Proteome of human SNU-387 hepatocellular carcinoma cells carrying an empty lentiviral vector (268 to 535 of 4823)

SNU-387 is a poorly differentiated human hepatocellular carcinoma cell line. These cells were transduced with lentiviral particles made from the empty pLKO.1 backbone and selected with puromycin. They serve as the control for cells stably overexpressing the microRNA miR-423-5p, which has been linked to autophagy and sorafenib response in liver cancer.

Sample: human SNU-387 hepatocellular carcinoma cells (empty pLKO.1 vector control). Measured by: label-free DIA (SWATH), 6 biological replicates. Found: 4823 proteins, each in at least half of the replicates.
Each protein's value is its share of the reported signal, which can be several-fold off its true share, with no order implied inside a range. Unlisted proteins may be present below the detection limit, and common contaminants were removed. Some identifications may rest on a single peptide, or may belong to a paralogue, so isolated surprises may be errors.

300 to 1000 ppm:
- ACO2 [Q99798]
- ACOT7 [O00154]
- ACTR3 [P61158]
- ADD3 [Q9UEY8]
- ADK [P55263]
- ADPRS [Q9NX46]
- AHCY [P23526]
- AIP [O00170]
- AKR1B15/AKR1B1 [C9JRZ8]
- AKT1 [P31749]
- ALDH9A1 [P49189]
- ANKRD28 [O15084]
- ANKZF1 [Q9H8Y5]
- ANP32B [Q92688]
- API5 [Q9BZZ5]
- APMAP [Q9HDC9]
- ARAF [P10398]
- ARF1 [P84077]
- ARHGEF1 [Q92888]
- ARL6IP4 [Q66PJ3]
- ARPC2 [O15144]
- ARPC4 [P59998]
- ARPC5 [O15511]
- ASNS [P08243]
- ATG7 [O95352]
- ATP1A1 [P05023]
- ATP2A2 [P16615]
- ATP5MG [O75964]
- ATXN2L [Q8WWM7]
- BSG [P35613]
- CA3 [P07451]
- CALD1 [Q05682]
- CALU [O43852]
- CAND1 [Q86VP6]
- CAPN1 [P07384]
- CAPZA1 [P52907]
- CAV1 [Q03135]
- CBX1/CBX3 [P83916]
- CC2D1B [Q5T0F9]
- CCN1 [O00622]
- CCT2 [P78371]
- CCT4 [P50991]
- CCT5 [P48643]
- CDC42 [P60953]
- CDC42EP3 [Q9UKI2]
- CKAP5 [Q14008]
- CLTCL1/CLTC [P53675]
- CNN2 [Q99439]
- CNPY3 [Q9BT09]
- COL12A1 [Q99715]
- COPB1 [P53618]
- COPS3 [Q9UNS2]
- CPSF7 [Q8N684]
- CS [O75390]
- CTSB [P07858]
- CUL4A [Q13619]
- CYB5R3 [P00387]
- DDX1 [Q92499]
- DDX39A/DDX39B [O00148]
- DDX3X/DDX5/DDX17 [O00571]
- DDX5/DDX17 [P17844]
- DNAJC13 [O75165]
- DOCK7 [Q96N67]
- DPYSL2 [Q16555]
- DPYSL3/DPYSL2 [Q14195]
- DUT [P33316]
- EEF1D [P29692]
- EEF1G [P26641]
- EFNB2 [P52799]
- EIF2A [Q9BY44]
- EIF2S3 [P41091]
- EIF3G [O75821]
- EIF4A3/EIF4A1/EIF4A2 [P38919]
- EIF4H [Q15056]
- ELP1 [O95163]
- EPB41L2 [O43491]
- EPHX1 [P07099]
- EPRS1 [P07814]
- ERAP2 [Q6P179]
- FAM114A1 [Q8IWE2]
- FAU [P62861]
- FBL [P22087]
- FBXL18 [Q96ME1]
- FHL1 [Q13642]
- FUBP1 [Q96AE4]
- FUS [P35637]
- GAA [P10253]
- GALK1 [P51570]
- GARS1 [P41250]
- GDI1/GDI2 [P31150]
- GDI2 [P50395]
- GLB1 [P16278]
- GNA13 [Q14344]
- GNAI2 [P04899]
- GOLGB1 [Q14789]
- GSTM3 [P21266]
- H3-3A [P84243]
- HCFC1 [P51610]
- HEXB [P07686]
- HLA-B/HLA-H/HLA-A [P01889]
- HLA-H/HLA-A/HLA-C [P01893]
- HMGB1 [P09429]
- HNRNPR/SYNCRIP [O43390]
- HUWE1 [Q7Z6Z7]
- IGF2R [P11717]
- IKBIP [Q70UQ0]
- ILF3 [Q12906]
- IPO5 [O00410]
- IQGAP1 [P46940]
- ITGA6 [P23229]
- ITGB1 [P05556]
- ITPRID2 [P28290]
- KATNAL2 [Q8IYT4]
- KIF5B [P33176]
- LMNB1 [P20700]
- LRP1 [Q07954]
- LRRC59 [Q96AG4]
- LRRFIP1 [Q32MZ4]
- MACF1 [O94854]
- MAP3K9 [P80192]
- MARS1 [P56192]
- MATR3 [P43243]
- MCM2 [P49736]
- MCM3 [P25205]
- ME1 [P48163]
- MIF [P14174]
- MKI67 [P46013]
- MRPS26 [Q9BYN8]
- MYH10 [P35580]
- NACA [E9PAV3]
- NCAPH [Q15003]
- NCEH1 [Q6PIU2]
- NONO [Q15233]
- NOP56 [O00567]
- NOP58 [Q9Y2X3]
- NPEPPS [P55786]
- NRAS [P01111]
- NUMA1 [Q14980]
- NUP98 [P52948]
- OLA1 [Q9NTK5]
- P3H1 [Q32P28]
- P4HA1 [P13674]
- PABPC1/PABPC4 [P11940]
- PACSIN2 [Q9UNF0]
- PALLD [Q8WX93]
- PANK4 [Q9NVE7]
- PCBP3/PCBP1/PCBP2 [P57721]
- PDCD5 [O14737]
- PDIA4 [P13667]
- PEBP1 [P30086]
- PFKL/PFKP [P17858]
- PFKP [Q01813]
- PFN2 [P35080]
- PGD [P52209]
- PHLDB2 [Q86SQ0]
- PLIN3 [O60664]
- PLOD2 [O00469]
- PLS1 [Q14651]
- PPP2R5D [Q14738]
- PPP3CB/PPP3CA [P16298]
- PPP4R3A [Q6IN85]
- PRDX3 [P30048]
- PRKAA1 [Q13131]
- PRKCSH [P14314]
- PRPF8 [Q6P2Q9]
- PSAT1 [Q9Y617]
- PSMA5 [P28066]
- PSMA7 [O14818]
- PSMD2 [Q13200]
- PSME3 [P61289]
- Q6ZSR9 (Uncharacterized protein FLJ45252)
- QARS1 [P47897]
- RAB10 [P61026]
- RAB11FIP1 [Q6WKZ4]
- RAB2A/RAB2B [P61019]
- RAB3GAP1 [Q15042]
- RAB5A [P20339]
- RAC1 [P63000]
- RAP1B/RAP1A [P61224]
- RASA1 [P20936]
- RBBP4 [Q09028]
- RBM14 [Q96PK6]
- RBMX/RBMXL1 [P38159]
- RCOR1 [Q9UKL0]
- RPL11 [P62913]
- RPL13 [P26373]
- RPL14 [P50914]
- RPL15 [P61313]
- RPL19 [P84098]
- RPL22 [P35268]
- RPL23 [P62829]
- RPL23A [P62750]
- RPL27A [P46776]
- RPL29 [P47914]
- RPL31 [P62899]
- RPL4 [P36578]
- RPL5 [P46777]
- RPL6 [Q02878]
- RPL7 [P18124]
- RPL7A [P62424]
- RPS14 [P62263]
- RPS15 [P62841]
- RPS18 [P62269]
- RPS21 [P63220]
- RPS26 [P62854]
- RPS27/RPS27L [P42677]
- RPS3 [P23396]
- RPS4X [P62701]
- RPS8 [P62241]
- RSU1 [Q15404]
- SDHA [P31040]
- SEC22B [O75396]
- SEC31A [O94979]
- SEPTIN11 [Q9NVA2]
- SERPINB6 [P35237]
- SET [Q01105]
- SFPQ [P23246]
- SLC25A3 [Q00325]
- SLC3A2 [P08195]
- SLC7A1 [P30825]
- SMC1A [Q14683]
- SMC3 [Q9UQE7]
- SND1 [Q7KZF4]
- SNRPE [P62304]
- SOD1 [P00441]
- SPTAN1 [Q13813]
- SRSF2 [Q01130]
- SRSF3 [P84103]
- SRSF4/SRSF5/SRSF6 [Q08170]
- SSB [P05455]
- ST13 [P50502]
- STIP1 [P31948]
- STK24 [Q9Y6E0]
- SYNCRIP [O60506]
- TAGLN [Q01995]
- TALDO1 [P37837]
- TCERG1 [O14776]
- TDRD7 [Q8NHU6]
- TFG [Q92734]
- TFRC [P02786]
- THBS1 [P07996]
- THUMPD3 [Q9BV44]
- TMEM43 [Q9BTV4]
- TPT1 [P13693]
- TRIM28 [Q13263]
- TTLL12 [Q14166]
- TUBB6 [Q9BUF5]
- TXNDC5 [Q8NBS9]
- UBE4A [Q14139]
- UBQLN2/UBQLN1 [Q9UHD9]
- UBXN1 [Q04323]
- UFM1 [P61960]
- UQCRC2 [P22695]
- VCL [P18206]
- VDAC1 [P21796]
- VDAC2 [P45880]
- VDAC3 [Q9Y277]
- VPS13C [Q709C8]
- WARS1 [P23381]
- WASHC2A [Q641Q2]
- WDR1 [O75083]
- XPNPEP1 [Q9NQW7]
- XRCC5 [P13010]
- YBX1 [P67809]
- YBX3/YBX1 [P16989]
- YWHAE [P62258]
- YWHAH [Q04917]
- ZPR1 [O75312]